## BT_2451, Putative pyrogenic exotoxin B in Bacteroides thetaiotaomicron [Q8A4Z6]

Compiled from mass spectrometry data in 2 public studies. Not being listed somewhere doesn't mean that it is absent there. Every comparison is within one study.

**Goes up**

• rokA (glucokinase) deletion vs wild type [whole cells of Bacteroides thetaiotaomicron VPI-5482]: quantified only in Δglk (n=5)
• rokA deletion in ppGpp0 background vs ppGpp0 alone [whole cells of Bacteroides thetaiotaomicron VPI-5482]: quantified only in Δglk ppGpp0 (n=6)

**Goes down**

• glucose-6-phosphate dehydrogenase (BT1221) deletion vs wild type [outer membrane vesicles from cultures of Bacteroides thetaiotaomicron VPI-5482]: 4.6× (n=5)
• ppGpp0 in rokA deletion vs rokA deletion alone [whole cells of Bacteroides thetaiotaomicron VPI-5482]: 2.1× (n=5)